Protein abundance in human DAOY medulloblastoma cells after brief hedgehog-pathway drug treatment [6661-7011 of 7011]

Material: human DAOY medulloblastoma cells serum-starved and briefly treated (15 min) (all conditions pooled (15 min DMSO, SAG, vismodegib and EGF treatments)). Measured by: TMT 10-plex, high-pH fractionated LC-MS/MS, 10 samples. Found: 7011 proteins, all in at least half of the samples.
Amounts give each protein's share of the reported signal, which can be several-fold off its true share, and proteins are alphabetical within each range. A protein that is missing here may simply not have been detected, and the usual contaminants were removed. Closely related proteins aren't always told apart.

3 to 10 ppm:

| gene | accession | protein name |
| --- | --- | --- |
| ABCA3 | Q99758 | Phospholipid-transporting ATPase ABCA3 |
| ABCD4 | O14678 | Lysosomal cobalamin transporter ABCD4 |
| ABHD15 | Q6UXT9 | Protein ABHD15 |
| ABHD17B | Q5VST6 | Alpha/beta hydrolase domain-containing protein 17B |
| ACBD6 | Q9BR61 | Acyl-CoA-binding domain-containing protein 6 |
| ACP6 | Q9NPH0 | Lysophosphatidic acid phosphatase type 6 |
| ADAMTS1 | Q9UHI8 | A disintegrin and metalloproteinase with thrombospondin motifs 1 |
| ADCY9 | O60503 | Adenylate cyclase type 9 |
| AFF1 | P51825 | AF4/FMR2 family member 1 |
| AGTPBP1 | Q9UPW5 | Cytosolic carboxypeptidase 1 |
| AGTRAP | Q6RW13 | Type-1 angiotensin II receptor-associated protein |
| AKAP10 | O43572 | A-kinase anchor protein 10, mitochondrial |
| AMFR | Q9UKV5 | E3 ubiquitin-protein ligase AMFR |
| ANKRD52 | Q8NB46 | Serine/threonine-protein phosphatase 6 regulatory ankyrin repeat subunit C |
| APBA1 | Q02410 | Amyloid-beta A4 precursor protein-binding family A member 1 |
| APBA2 | Q99767 | Amyloid-beta A4 precursor protein-binding family A member 2 |
| AREL1 | O15033 | Apoptosis-resistant E3 ubiquitin protein ligase 1 |
| ARHGAP21 | Q5T5U3 | Rho GTPase-activating protein 21 |
| ARHGAP26 | Q9UNA1 | Rho GTPase-activating protein 26 |
| ARHGAP32 | A7KAX9 | Rho GTPase-activating protein 32 |
| ARHGEF16 | Q5VV41 | Rho guanine nucleotide exchange factor 16 |
| ARL10 | Q8N8L6 | ADP-ribosylation factor-like protein 10 |
| ARL2BP | Q9Y2Y0 | ADP-ribosylation factor-like protein 2-binding protein |
| ASXL2 | Q76L83 | Putative Polycomb group protein ASXL2 |
| ATF6B | Q99941 | Cyclic AMP-dependent transcription factor ATF-6 beta |
| ATG2A | Q2TAZ0 | Autophagy-related protein 2 homolog A |
| ATG4C | Q96DT6 | Cysteine protease ATG4C |
| ATP8A1 | Q9Y2Q0 | Phospholipid-transporting ATPase IA |
| AURKA | O14965 | Aurora kinase A |
| AXIN1 | O15169 | Axin-1 |
| AZGP1 | P25311 | Zinc-alpha-2-glycoprotein |
| AZI2 | Q9H6S1 | 5-azacytidine-induced protein 2 |
| B4GALNT1 | Q00973 | Beta-1,4 N-acetylgalactosaminyltransferase 1 |
| B4GALT1 | P15291 | Beta-1,4-galactosyltransferase 1 |
| B4GALT7 | Q9UBV7 | Beta-1,4-galactosyltransferase 7 |
| B9D1 | Q9UPM9 | B9 domain-containing protein 1 |
| BAD | Q92934 | Bcl2-associated agonist of cell death |
| BAP1 | Q92560 | Ubiquitin carboxyl-terminal hydrolase BAP1 |
| BCL11B | Q9C0K0 | B-cell lymphoma/leukemia 11B |
| BICRA | Q9NZM4 | BRD4-interacting chromatin-remodeling complex-associated protein |
| BORCS6 | Q96GS4 | BLOC-1-related complex subunit 6 |
| BORCS8 | Q96FH0 | BLOC-1-related complex subunit 8 |
| C6orf47 | O95873 | Uncharacterized protein C6orf47 |
| CACNB3 | P54284 | Voltage-dependent L-type calcium channel subunit beta-3 |
| CASP2 | P42575 | Caspase-2 |
| CBARP | Q8N350 | Voltage-dependent calcium channel beta subunit-associated regulatory protein |
| CCDC9B | Q6ZUT6 | Coiled-coil domain-containing protein 9B |
| CDC26 | Q8NHZ8 | Anaphase-promoting complex subunit CDC26 |
| CDH4 | P55283 | Cadherin-4 |
| CDK11A | Q9UQ88 | Cyclin-dependent kinase 11A |
| CELSR1 | Q9NYQ6 | Cadherin EGF LAG seven-pass G-type receptor 1 |
| CENPO | Q9BU64 | Centromere protein O |
| CENPT | Q96BT3 | Centromere protein T |
| CEP192 | Q8TEP8 | Centrosomal protein of 192 kDa |
| CFAP418 | Q96NL8 | Cilia- and flagella-associated protein 418 |
| CFB | P00751 | Complement factor B |
| CHTF8 | P0CG13 | Chromosome transmission fidelity protein 8 homolog |
| CHURC1 | Q8WUH1 | Protein Churchill |
| CIAO2A | Q9H5X1 | Cytosolic iron-sulfur assembly component 2A |
| CLIC2 | O15247 | Chloride intracellular channel protein 2 |
| CLSTN3 | Q9BQT9 | Calsyntenin-3 |
| CNNM2 | Q9H8M5 | Metal transporter CNNM2 |
| CNTROB | Q8N137 | Centrobin |
| COPRS | Q9NQ92 | Coordinator of PRMT5 and differentiation stimulator |
| COQ3 | Q9NZJ6 | Ubiquinone biosynthesis O-methyltransferase, mitochondrial |
| CPAP | Q9HC77 | Centrosomal P4.1-associated protein |
| CSNK2A1 | P68400 | Casein kinase II subunit alpha |
| CXorf38 | Q8TB03 | Uncharacterized protein CXorf38 |
| CYP2U1 | Q7Z449 | Cytochrome P450 2U1 |
| DALRD3 | Q5D0E6 | DALR anticodon-binding domain-containing protein 3 |
| DCAF16 | Q9NXF7 | DDB1- and CUL4-associated factor 16 |
| DENND11 | A4D1U4 | DENN domain-containing protein 11 |
| DENND2B | P78524 | DENN domain-containing protein 2B |
| DENND4B | O75064 | DENN domain-containing protein 4B |
| DIS3L | Q8TF46 | DIS3-like exonuclease 1 |
| DLX6 | P56179 | Homeobox protein DLX-6 |
| DMRT1 | Q9Y5R6 | Doublesex- and mab-3-related transcription factor 1 |
| DTX3 | Q8N9I9 | Probable E3 ubiquitin-protein ligase DTX3 |
| DYNC2I1 | Q8WVS4 | Cytoplasmic dynein 2 intermediate chain 1 |
| EBAG9 | O00559 | Receptor-binding cancer antigen expressed on SiSo cells |
| EDARADD | Q8WWZ3 | Ectodysplasin-A receptor-associated adapter protein |
| EEPD1 | Q7L9B9 | Endonuclease/exonuclease/phosphatase family domain-containing protein 1 |
| EFR3B | Q9Y2G0 | Protein EFR3 homolog B |
| EPC2 | Q52LR7 | Enhancer of polycomb homolog 2 |
| EPHB3 | P54753 | Ephrin type-B receptor 3 |
| EPS8L2 | Q9H6S3 | Epidermal growth factor receptor kinase substrate 8-like protein 2 |
| EVL | Q9UI08 | Ena/VASP-like protein |
| FANCB | Q8NB91 | Fanconi anemia group B protein |
| FAP | Q12884 | Prolyl endopeptidase FAP |
| FBRS | Q9HAH7 | Probable fibrosin-1 |
| FBXL17 | Q9UF56 | F-box/LRR-repeat protein 17 |
| FBXO30 | Q8TB52 | F-box only protein 30 |
| FCSK | Q8N0W3 | L-fucose kinase |
| FDX2 | Q6P4F2 | Ferredoxin-2, mitochondrial |
| FGD1 | P98174 | FYVE, RhoGEF and PH domain-containing protein 1 |
| FGFR1OP2 | Q9NVK5 | FGFR1 oncogene partner 2 |
| FHAD1 | B1AJZ9 | Forkhead-associated domain-containing protein 1 |
| FRMD5 | Q7Z6J6 | FERM domain-containing protein 5 |
| GALNS | P34059 | N-acetylgalactosamine-6-sulfatase |
| GALNT4 | Q8N4A0 | Polypeptide N-acetylgalactosaminyltransferase 4 |
| GINS2 | Q9Y248 | DNA replication complex GINS protein PSF2 |
| GLCCI1 | Q86VQ1 | Glucocorticoid-induced transcript 1 protein |
| GLUD2 | P49448 | Glutamate dehydrogenase 2, mitochondrial |
| GNB1L | Q9BYB4 | Guanine nucleotide-binding protein subunit beta-like protein 1 |
| GPC1 | P35052 | Glypican-1 |
| GRAMD4 | Q6IC98 | GRAM domain-containing protein 4 |
| GTPBP2 | Q9BX10 | GTP-binding protein 2 |
| GULP1 | Q9UBP9 | PTB domain-containing engulfment adapter protein 1 |
| HDAC8 | Q9BY41 | Histone deacetylase 8 |
| HELZ2 | Q9BYK8 | 3'-5' exoribonuclease HELZ2 |
| HLA-F | P30511 | HLA class I histocompatibility antigen, alpha chain F |
| HMCN1 | Q96RW7 | Hemicentin-1 |
| HMGXB4 | Q9UGU5 | HMG domain-containing protein 4 |
| HOXC12 | P31275 | Homeobox protein Hox-C12 |
| HOXD9 | P28356 | Homeobox protein Hox-D9 |
| ILRUN | Q9H6K1 | Protein ILRUN |
| INO80B | Q9C086 | INO80 complex subunit B |
| IRS1 | P35568 | Insulin receptor substrate 1 |
| ITFG1 | Q8TB96 | T-cell immunomodulatory protein |
| ITPRIPL2 | Q3MIP1 | Inositol 1,4,5-trisphosphate receptor-interacting protein-like 2 |
| IVNS1ABP | Q9Y6Y0 | Influenza virus NS1A-binding protein |
| JADE2 | Q9NQC1 | E3 ubiquitin-protein ligase Jade-2 |
| JAGN1 | Q8N5M9 | Protein jagunal homolog 1 |
| KATNAL1 | Q9BW62 | Katanin p60 ATPase-containing subunit A-like 1 |
| KCT2 | Q8NC54 | Keratinocyte-associated transmembrane protein 2 |
| KCTD18 | Q6PI47 | BTB/POZ domain-containing protein KCTD18 |
| KCTD21 | Q4G0X4 | BTB/POZ domain-containing protein KCTD21 |
| KIF16B | Q96L93 | Kinesin-like protein KIF16B |
| KIF18B | Q86Y91 | Kinesin-like protein KIF18B |
| KLHDC2 | Q9Y2U9 | Kelch domain-containing protein 2 |
| KMT2C | Q8NEZ4 | Histone-lysine N-methyltransferase 2C |
| KMT2E | Q8IZD2 | Inactive histone-lysine N-methyltransferase 2E |
| LAD1 | O00515 | Ladinin-1 |
| LEF1 | Q9UJU2 | Lymphoid enhancer-binding factor 1 |
| LENG9 | Q96B70 | Leukocyte receptor cluster member 9 |
| LGALSL | Q3ZCW2 | Galectin-related protein |
| LOX | P28300 | Protein-lysine 6-oxidase |
| LTBP2 | Q14767 | Latent-transforming growth factor beta-binding protein 2 |
| LYRM7 | Q5U5X0 | Complex III assembly factor LYRM7 |
| LYSMD1 | Q96S90 | LysM and putative peptidoglycan-binding domain-containing protein 1 |
| MAGEA11 | P43364 | Melanoma-associated antigen 11 |
| MAML2 | Q8IZL2 | Mastermind-like protein 2 |
| MANBA | O00462 | Beta-mannosidase |
| MCL1 | Q07820 | Induced myeloid leukemia cell differentiation protein Mcl-1 |
| METTL9 | Q9H1A3 | Protein-L-histidine N-pros-methyltransferase |
| MEX3C | Q5U5Q3 | RNA-binding E3 ubiquitin-protein ligase MEX3C |
| MFSD6 | Q6ZSS7 | Major facilitator superfamily domain-containing protein 6 |
| MGMT | P16455 | Methylated-DNA--protein-cysteine methyltransferase |
| MIER2 | Q8N344 | Mesoderm induction early response protein 2 |
| MMAB | Q96EY8 | Corrinoid adenosyltransferase MMAB |
| MMACHC | Q9Y4U1 | Cyanocobalamin reductase / alkylcobalamin dealkylase |
| MMADHC | Q9H3L0 | Cobalamin trafficking protein CblD |
| MMS22L | Q6ZRQ5 | Protein MMS22-like |
| MRPL33 | O75394 | Large ribosomal subunit protein bL33m |
| MTERF1 | Q99551 | Transcription termination factor 1, mitochondrial |
| NBEAL1 | Q6ZS30 | Neurobeachin-like protein 1 |
| NCKAP5L | Q9HCH0 | Nck-associated protein 5-like |
| NEK7 | Q8TDX7 | Serine/threonine-protein kinase Nek7 |
| NEURL4 | Q96JN8 | Neuralized-like protein 4 |
| NIN | Q8N4C6 | Ninein |
| NLRX1 | Q86UT6 | NLR family member X1 |
| NME6 | O75414 | Nucleoside diphosphate kinase 6 |
| NOL3 | O60936 | Nucleolar protein 3 |
| NPRL2 | Q8WTW4 | GATOR1 complex protein NPRL2 |
| NR2F1 | P10589 | COUP transcription factor 1 |
| NTHL1 | P78549 | Endonuclease III-like protein 1 |
| NUDT16L1 | Q9BRJ7 | Tudor-interacting repair regulator protein |
| NYNRIN | Q9P2P1 | Protein NYNRIN |
| OFD1 | O75665 | Centriole and centriolar satellite protein OFD1 |
| OSBPL6 | Q9BZF3 | Oxysterol-binding protein-related protein 6 |
| OSTC | Q9NRP0 | Oligosaccharyltransferase complex subunit OSTC |
| OSTM1 | Q86WC4 | Osteopetrosis-associated transmembrane protein 1 |
| P2RX4 | Q99571 | P2X purinoceptor 4 |
| P4HTM | Q9NXG6 | Transmembrane prolyl 4-hydroxylase |
| PACS2 | Q86VP3 | Phosphofurin acidic cluster sorting protein 2 |
| PAN3 | Q58A45 | PAN2-PAN3 deadenylation complex subunit PAN3 |
| PASK | Q96RG2 | PAS domain-containing serine/threonine-protein kinase |
| PATZ1 | Q9HBE1 | POZ-, AT hook-, and zinc finger-containing protein 1 |
| PCBP4 | P57723 | Poly(rC)-binding protein 4 |
| PDE8B | O95263 | High affinity cAMP-specific and IBMX-insensitive 3',5'-cyclic phosphodiesterase 8B |
| PHF1 | O43189 | PHD finger protein 1 |
| PHF21A | Q96BD5 | PHD finger protein 21A |
| PIGG | Q5H8A4 | GPI ethanolamine phosphate transferase 2, catalytic subunit |
| PJA1 | Q8NG27 | E3 ubiquitin-protein ligase Praja-1 |
| PJA2 | O43164 | E3 ubiquitin-protein ligase Praja-2 |
| PKN3 | Q6P5Z2 | Serine/threonine-protein kinase N3 |
| PKNOX1 | P55347 | Homeobox protein PKNOX1 |
| PLEKHA4 | Q9H4M7 | Pleckstrin homology domain-containing family A member 4 |
| PLPP6 | Q8IY26 | Polyisoprenoid diphosphate/phosphate phosphohydrolase PLPP6 |
| PPIP5K1 | Q6PFW1 | Inositol hexakisphosphate and diphosphoinositol-pentakisphosphate kinase 1 |
| PPP1R1B | Q9UD71 | Protein phosphatase 1 regulatory subunit 1B |
| PPP1R3F | Q6ZSY5 | Protein phosphatase 1 regulatory subunit 3F |
| PPP2R5B | Q15173 | Serine/threonine-protein phosphatase 2A 56 kDa regulatory subunit beta isoform |
| PPT2 | Q9UMR5 | Lysosomal thioesterase PPT2 |
| PRKD3 | O94806 | Serine/threonine-protein kinase D3 |
| PROCR | Q9UNN8 | Endothelial protein C receptor |
| PRR14 | Q9BWN1 | Proline-rich protein 14 |
| PRR14L | Q5THK1 | Protein PRR14L |
| PSEN1 | P49768 | Presenilin-1 |
| PTRH1 | Q86Y79 | Peptidyl-tRNA hydrolase |
| QSOX1 | O00391 | Sulfhydryl oxidase 1 |
| R3HCC1 | Q9Y3T6 | R3H and coiled-coil domain-containing protein 1 |
| RAB5A | P20339 | Ras-related protein Rab-5A |
| RAP1GAP2 | Q684P5 | Rap1 GTPase-activating protein 2 |
| RAPGEF1 | Q13905 | Rap guanine nucleotide exchange factor 1 |
| RBFA | Q8N0V3 | Putative ribosome-binding factor A, mitochondrial |
| RBM18 | Q96H35 | Probable RNA-binding protein 18 |
| RBM4B | Q9BQ04 | RNA-binding protein 4B |
| RCHY1 | Q96PM5 | RING finger and CHY zinc finger domain-containing protein 1 |
| RFLNB | Q8N5W9 | Refilin-B |
| RFXANK | O14593 | DNA-binding protein RFXANK |
| RGS12 | O14924 | Regulator of G-protein signaling 12 |
| RHBDD3 | Q9Y3P4 | Rhomboid domain-containing protein 3 |
| RIOK2 | Q9BVS4 | Serine/threonine-protein kinase RIO2 |
| RIPOR1 | Q6ZS17 | Rho family-interacting cell polarization regulator 1 |
| RNF145 | Q96MT1 | RING finger protein 145 |
| RNF166 | Q96A37 | E3 ubiquitin-protein ligase RNF166 |
| RPS6KB2 | Q9UBS0 | Ribosomal protein S6 kinase beta-2 |
| RUNX1 | Q01196 | Runt-related transcription factor 1 |
| S100PBP | Q96BU1 | S100P-binding protein |
| SAMD4A | Q9UPU9 | Protein Smaug homolog 1 |
| SDC1 | P18827 | Syndecan-1 |
| SDK1 | Q7Z5N4 | Protein sidekick-1 |
| SEMA4C | Q9C0C4 | Semaphorin-4C |
| SERINC1 | Q9NRX5 | Serine incorporator 1 |
| SERINC3 | Q13530 | Serine incorporator 3 |
| SERPING1 | P05155 | Plasma protease C1 inhibitor |
| SETD1B | Q9UPS6 | Histone-lysine N-methyltransferase SETD1B |
| SH3D19 | Q5HYK7 | SH3 domain-containing protein 19 |
| SHKBP1 | Q8TBC3 | SH3KBP1-binding protein 1 |
| SHROOM3 | Q8TF72 | Protein Shroom3 |
| SHROOM4 | Q9ULL8 | Protein Shroom4 |
| SIDT2 | Q8NBJ9 | SID1 transmembrane family member 2 |
| SIVA1 | O15304 | Apoptosis regulatory protein Siva |
| SLC25A16 | P16260 | Solute carrier family 25 member 16 |
| SLC35F2 | Q8IXU6 | Solute carrier family 35 member F2 |
| SMAD2 | Q15796 | Mothers against decapentaplegic homolog 2 |
| SMYD4 | Q8IYR2 | Protein-lysine N-methyltransferase SMYD4 |
| SNAP47 | Q5SQN1 | Synaptosomal-associated protein 47 |
| SNAPC4 | Q5SXM2 | snRNA-activating protein complex subunit 4 |
| SOBP | A7XYQ1 | Sine oculis-binding protein homolog |
| SORL1 | Q92673 | Sortilin-related receptor |
| SPDL1 | Q96EA4 | Protein Spindly |
| STON2 | Q8WXE9 | Stonin-2 |
| STX16 | O14662 | Syntaxin-16 |
| SUV39H1 | O43463 | Histone-lysine N-methyltransferase SUV39H1 |
| TAB3 | Q8N5C8 | TGF-beta-activated kinase 1 and MAP3K7-binding protein 3 |
| TAF1D | Q9H5J8 | TATA box-binding protein-associated factor RNA polymerase I subunit D |
| TAF8 | Q7Z7C8 | Transcription initiation factor TFIID subunit 8 |
| TBPL1 | P62380 | TATA box-binding protein-like 1 |
| TCEAL3 | Q969E4 | Transcription elongation factor A protein-like 3 |
| TECPR1 | Q7Z6L1 | Tectonin beta-propeller repeat-containing protein 1 |
| TFPT | P0C1Z6 | TCF3 fusion partner |
| THY1 | P04216 | Thy-1 membrane glycoprotein |
| TIMM10B | Q9Y5J6 | Mitochondrial import inner membrane translocase subunit Tim10 B |
| TK2 | O00142 | Thymidine kinase 2, mitochondrial |
| TM7SF2 | O76062 | Delta(14)-sterol reductase TM7SF2 |
| TMCO4 | Q5TGY1 | Transmembrane and coiled-coil domain-containing protein 4 |
| TMCO6 | Q96DC7 | Transmembrane and coiled-coil domain-containing protein 6 |
| TMEM102 | Q8N9M5 | Transmembrane protein 102 |
| TMEM126B | Q8IUX1 | Complex I assembly factor TMEM126B, mitochondrial |
| TMEM128 | Q5BJH2 | Transmembrane protein 128 |
| TMEM175 | Q9BSA9 | Endosomal/lysosomal proton channel TMEM175 |
| TMEM230 | Q96A57 | Transmembrane protein 230 |
| TNRC6C | Q9HCJ0 | Trinucleotide repeat-containing gene 6C protein |
| TNS2 | Q63HR2 | Tensin-2 |
| TOPORS | Q9NS56 | E3 ubiquitin-protein ligase Topors |
| TPRKB | Q9Y3C4 | EKC/KEOPS complex subunit TPRKB |
| TRIM9 | Q9C026 | E3 ubiquitin-protein ligase TRIM9 |
| TRMU | O75648 | Mitochondrial tRNA-specific 2-thiouridylase 1 |
| TTC13 | Q8NBP0 | Tetratricopeptide repeat protein 13 |
| TTI2 | Q6NXR4 | TELO2-interacting protein 2 |
| TUBB4A | P04350 | Tubulin beta-4A chain |
| TYW5 | A2RUC4 | tRNA wybutosine-synthesizing protein 5 |
| UNC5B | Q8IZJ1 | Netrin receptor UNC5B |
| UPF3A | Q9H1J1 | Regulator of nonsense transcripts 3A |
| USP20 | Q9Y2K6 | Ubiquitin carboxyl-terminal hydrolase 20 |
| USP36 | Q9P275 | Ubiquitin carboxyl-terminal hydrolase 36 |
| USP46 | P62068 | Ubiquitin carboxyl-terminal hydrolase 46 |
| USP54 | Q70EL1 | Ubiquitin carboxyl-terminal hydrolase 54 |
| WASHC3 | Q9Y3C0 | WASH complex subunit 3 |
| WDFY3 | Q8IZQ1 | WD repeat and FYVE domain-containing protein 3 |
| WDR17 | Q8IZU2 | WD repeat-containing protein 17 |
| WDR47 | O94967 | WD repeat-containing protein 47 |
| WDR7 | Q9Y4E6 | WD repeat-containing protein 7 |
| WDR76 | Q9H967 | WD repeat-containing protein 76 |
| WDR89 | Q96FK6 | WD repeat-containing protein 89 |
| YBX2 | Q9Y2T7 | Y-box-binding protein 2 |
| YIPF3 | Q9GZM5 | Protein YIPF3 |
| YJU2B | P13994 | Probable splicing factor YJU2B |
| YRDC | Q86U90 | Threonylcarbamoyl-AMP synthase |
| ZBTB10 | Q96DT7 | Zinc finger and BTB domain-containing protein 10 |
| ZBTB17 | Q13105 | Zinc finger and BTB domain-containing protein 17 |
| ZC3H10 | Q96K80 | Zinc finger CCCH domain-containing protein 10 |
| ZCCHC7 | Q8N3Z6 | Zinc finger CCHC domain-containing protein 7 |
| ZFAND2B | Q8WV99 | AN1-type zinc finger protein 2B |
| ZFAT | Q9P243 | Zinc finger protein ZFAT |
| ZFHX3 | Q15911 | Zinc finger homeobox protein 3 |
| ZFHX4 | Q86UP3 | Zinc finger homeobox protein 4 |
| ZKSCAN4 | Q969J2 | Zinc finger protein with KRAB and SCAN domains 4 |
| ZNF132 | P52740 | Zinc finger protein 132 |
| ZNF184 | Q99676 | Zinc finger protein 184 |
| ZNF316 | A6NFI3 | Zinc finger protein 316 |
| ZNF445 | P59923 | Zinc finger protein 445 |
| ZNF511 | Q8NB15 | Zinc finger protein 511 |
| ZNF521 | Q96K83 | Zinc finger protein 521 |
| ZNF524 | Q96C55 | Zinc finger protein 524 |
| ZNF655 | Q8N720 | Zinc finger protein 655 |
| ZNF771 | Q7L3S4 | Zinc finger protein 771 |
| ZRANB3 | Q5FWF4 | DNA annealing helicase and endonuclease ZRANB3 |

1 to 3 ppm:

| gene name | protein id | protein |
| --- | --- | --- |
| ADAMTS5 | Q9UNA0 | A disintegrin and metalloproteinase with thrombospondin motifs 5 |
| ADPRH | P54922 | ADP-ribosylhydrolase ARH1 |
| APEX2 | Q9UBZ4 | DNA-(apurinic or apyrimidinic site) endonuclease 2 |
| ATP11A | P98196 | Phospholipid-transporting ATPase IH |
| CBLB | Q13191 | E3 ubiquitin-protein ligase CBL-B |
| CD320 | Q9NPF0 | CD320 antigen |
| CGREF1 | Q99674 | Cell growth regulator with EF hand domain protein 1 |
| DCAF5 | Q96JK2 | DDB1- and CUL4-associated factor 5 |
| DHX32 | Q7L7V1 | Putative pre-mRNA-splicing factor ATP-dependent RNA helicase DHX32 |
| DOCK2 | Q92608 | Dedicator of cytokinesis protein 2 |
| DOP1B | Q9Y3R5 | Protein DOP1B |
| ENKD1 | Q9H0I2 | Enkurin domain-containing protein 1 |
| EPC1 | Q9H2F5 | Enhancer of polycomb homolog 1 |
| FASTK | Q14296 | Fas-activated serine/threonine kinase |
| FBXO6 | Q9NRD1 | F-box only protein 6 |
| GATA6 | Q92908 | Transcription factor GATA-6 |
| IRAK1 | P51617 | Interleukin-1 receptor-associated kinase 1 |
| JAK2 | O60674 | Tyrosine-protein kinase JAK2 |
| LCMT2 | O60294 | tRNA wybutosine-synthesizing protein 4 |
| MMP2 | P08253 | 72 kDa type IV collagenase |
| NES | P48681 | Nestin |
| NFATC2IP | Q8NCF5 | NFATC2-interacting protein |
| NFKBIL1 | Q9UBC1 | NF-kappa-B inhibitor-like protein 1 |
| OTUD5 | Q96G74 | OTU domain-containing protein 5 |
| PCDHB5 | Q9Y5E4 | Protocadherin beta-5 |
| PIGO | Q8TEQ8 | GPI ethanolamine phosphate transferase 3, catalytic subunit |
| PLPP7 | Q8NBV4 | Inactive phospholipid phosphatase 7 |
| PNPLA2 | Q96AD5 | Patatin-like phospholipase domain-containing protein 2 |
| PRKAB2 | O43741 | 5'-AMP-activated protein kinase subunit beta-2 |
| PRR36 | Q9H6K5 | Proline-rich protein 36 |
| RFX2 | P48378 | DNA-binding protein RFX2 |
| SECISBP2L | Q93073 | Selenocysteine insertion sequence-binding protein 2-like |
| SELENON | Q9NZV5 | Selenoprotein N |
| SH3BP1 | Q9Y3L3 | SH3 domain-binding protein 1 |
| TCIRG1 | Q13488 | V-type proton ATPase 116 kDa subunit a 3 |
| TMEM115 | Q12893 | Transmembrane protein 115 |
| TRIM36 | Q9NQ86 | E3 ubiquitin-protein ligase TRIM36 |
| ZSWIM8 | A7E2V4 | Zinc finger SWIM domain-containing protein 8 |

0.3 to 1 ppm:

| gene | accession | protein name |
| --- | --- | --- |
| FAM168B | A1KXE4 | Myelin-associated neurite-outgrowth inhibitor |
| GSTCD | Q8NEC7 | Glutathione S-transferase C-terminal domain-containing protein |
| LRRC14 | Q15048 | Leucine-rich repeat-containing protein 14 |